Title: Cavia porcellus RAB12 – Uncharacterized protein [H0W717]

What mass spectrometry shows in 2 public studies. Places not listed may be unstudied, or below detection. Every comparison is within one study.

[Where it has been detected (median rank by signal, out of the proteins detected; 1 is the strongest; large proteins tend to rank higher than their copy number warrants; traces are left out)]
- choroid | rank 1500 of 6700 (1 study)
- sclera | rank 1800 of 6100 (1 study)
- retina | rank 2700 of 6600 (1 study)

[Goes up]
- left ventricle free wall of guinea pig hearts; aortic constriction plus isoproterenol heart failure vs sham control: 1.4-fold (n=4)